## LAYN (Layilin), Homo sapiens

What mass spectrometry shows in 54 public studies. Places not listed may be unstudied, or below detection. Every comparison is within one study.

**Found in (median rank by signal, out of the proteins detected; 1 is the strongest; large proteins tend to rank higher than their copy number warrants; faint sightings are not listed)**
• urine — rank 550 of 1700 (6 studies, 260 to 1200)
• cerebrospinal fluid — rank 760 of 1400 (2 studies, 680 to 840)
• dermal fibroblasts — rank 1800 of 5900 (3 studies, 1700 to 2600)
• HFFF2 cells — rank 2300 of 6700 (1 study)
• 1BR3-hTERT cells — rank 2800 of 7400 (1 study)
• U251 cells — rank 2500 of 4500 (2 studies, 1500 to 3400)
• glioma stem cells — rank 3400 of 8500 (2 studies, 2700 to 4100)
• foreskin fibroblasts — rank 3300 of 7200 (1 study)
• ARPE-19 cells — rank 3600 of 8300 (1 study)
• HMC3 cells — rank 3700 of 8100 (2 studies, 2900 to 4500)
• IMR-90 cells — rank 3600 of 7500 (1 study)
• U2OS cells — rank 4300 of 8000 (1 study)
• OV81.2 cells — rank 4400 of 7200 (1 study)
• MRC-5 cells — rank 4100 of 5900 (1 study)
• HEK293T cells — rank 4800 of 7800 (2 studies, 3400 to 6100)
• fibroblasts — rank 4600 of 7300 (1 study)
• fibroblasts (Homo sapiens with Murine respirovirus) — rank 4700 of 7300 (1 study)
• LM2 cells — rank 4900 of 7400 (1 study)
• HFFF-TERT fibroblasts (Homo sapiens with human cytomegalovirus) — rank 4900 of 7300 (1 study)
• SH-SY5Y cells — rank 5900 of 8400 (1 study)
• embryoid bodies — rank 6200 of 8900 (1 study)

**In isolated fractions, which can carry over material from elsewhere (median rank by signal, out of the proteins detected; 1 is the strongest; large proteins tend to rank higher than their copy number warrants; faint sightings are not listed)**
• HFFF-TERT fibroblasts, cell surface — rank 130 of 1900 (2 studies, 120 to 140)
• pancreatic stellate cells, cell surface — rank 210 of 1800 (1 study)
• WI-26 fibroblasts, culture medium — rank 520 of 2000 (1 study)

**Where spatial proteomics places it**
• plasma membrane — SGBS preadipocytes

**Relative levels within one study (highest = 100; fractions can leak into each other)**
• foreskin fibroblasts 100, induced pluripotent stem cells 16, embryoid bodies 16
• foreskin fibroblasts 100, embryoid bodies 39, embryonic stem cells 30
• U2OS cells 100, RPE1 cells 29, HEK293T cells 6, HCT116 cells 2

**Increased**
• CHIR99021 vs untreated — concentrated conditioned medium of human bone marrow-derived multipotent stromal cells cultured in serum-free medium — 1.7-fold (n=4)
• NCGC-6782 (1 µM, 24 h) vs DMSO — human HT-1080 cells — 2.7-fold (n=4)
• DMAG-17 (3 days) vs untreated — proliferative early-passage human IMR90 lung fibroblasts — 2.1-fold (n=3)
• 12 h after enzymatic dissociation vs undissociated monolayer — human induced pluripotent stem cell-derived retinal pigment epithelium monolayers — 2-fold (n=3)
• 48 h after enzymatic dissociation vs undissociated monolayer — human induced pluripotent stem cell-derived retinal pigment epithelium monolayers — 3-fold (n=3)

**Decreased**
• LPS (24 h) vs untreated — differentiated polarized monolayers of human ARPE-19 cells — 1.5-fold (n=3)
• subarachnoid hemorrhage vs control — cerebrospinal fluid from human patients — 1.6-fold (n=4)
• Torin plus CK2 inhibitor vs Torin alone — cultured human cells (FamC set) — 1.4-fold (n=4)
• Torin plus ATR inhibitor vs Torin alone — cultured human cells (FamC set) — 1.3-fold (n=4)
• vaccinia virus 12 h vs 18 h mock — human HFFF-TERT fibroblasts — 1.7-fold (n=3)
• vaccinia virus infection (18 h) vs mock — human HFFF-TERT fibroblasts, cell-surface glycoprotein enrichment — 1.7-fold (n=2)
• elesclomol with CuCl2 vs vehicle (DMSO) — human HT-1080 fibrosarcoma cells — 1.4-fold (n=3)
• serum starvation (0.01% FBS, 1 day) vs complete medium — proliferative early-passage human IMR90 lung fibroblasts — 1.5-fold (n=3)
• hydrogen peroxide (2 h, lysed 24 h later) vs untreated — proliferative early-passage human IMR90 lung fibroblasts — quantified only in untreated (n=3)
• 8 uM Bortezomib (4 h) vs untreated, senescent cells — human IMR90 lung fibroblasts — 1.8-fold (n=4)
• iPSC 201B7 vs parental dermal fibroblasts — human induced pluripotent stem cells 201B7 vs human dermal fibroblasts HDF1388 in culture — quantified only in Fibroblasts (n=3)
• TGF-β1 vs untreated — human LX-2 hepatic stellate cell line lysates — 2.9-fold (n=6)
• crenolanib vs PDGFB — conditioned medium of human pancreatic stellate cells — 1.6-fold (n=3)
• CKD stage 5 vs healthy controls — urine of adult people — 5-fold (n=6)

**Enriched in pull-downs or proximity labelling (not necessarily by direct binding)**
• TYK2-TurboID vs TurboID-GFP-NES, both with IFN-α2 for 120 min — streptavidin pull-downs of biotinylated proteins from human MRC-5/hTERT lung fibroblasts expressing TurboID fusions — quantified only in TYK2 120 min (n=3)
• surface-biotinylated capture vs control capture, hypoxia — streptavidin pull-downs from human U87MG glioma cells — quantified only in Surface hypoxia (n=3)

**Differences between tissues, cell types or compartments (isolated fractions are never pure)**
• fibroblasts vs iPSCs — Homo sapiens — 6.1-fold higher (n=3)
• foreskin fibroblasts vs HS980 embryonic stem cells — Homo sapiens — 3.3-fold higher (n=3)

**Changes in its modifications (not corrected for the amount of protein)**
• S299 phosphorylation (Q6UX15): monkeypox virus infection (24 h) vs mock — human foreskin fibroblast HFF-1 cells — 1.9-fold lower (n=5)
• S299 phosphorylation (Q6UX15): vvDD-IL2 vaccinia virus infection vs mock — human PANC-1 pancreatic carcinoma cells — 2-fold lower (n=4)
• S299 phosphorylation (Q6UX15): USP7 inhibitor (2 h) vs untreated — human retinal pigment epithelial cells — 1.4-fold higher (n=3)
• S299 phosphorylation (Q6UX15): USP7 inhibitor (4 h) vs untreated — human retinal pigment epithelial cells — 1.5-fold higher (n=2)
• S299 phosphorylation (Q6UX15): DYRK1A(WT)-SFB overexpression vs parental — human RPE-1 retinal pigment epithelial cells — 1.4-fold higher (n=4)
• S299 phosphorylation (Q6UX15): kinase-dead DYRK1A(K188R)-SFB vs wild-type DYRK1A-SFB overexpression — human RPE-1 retinal pigment epithelial cells — 1.4-fold lower (n=4)
• S299 phosphorylation (Q6UX15): 2 µM rosiglitazone vs solvent control — differentiated human SGBS adipocytes at day 12 — 4.6-fold lower (n=4)
• Y292 phosphorylation (Q6UX15): 10% serum (10 min) vs untreated — human cardiac myocytes (HCM) in culture — 25-fold lower (n=4)